TG 16:0_16:0_8:0

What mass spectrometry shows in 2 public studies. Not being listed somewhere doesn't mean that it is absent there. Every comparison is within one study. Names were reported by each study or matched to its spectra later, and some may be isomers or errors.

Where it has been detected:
• blood plasma (Homo sapiens) [1 study]
• inguinal adipose tissue (Mus musculus) [1 study]
• perigonadal adipose tissue (Mus musculus) [1 study]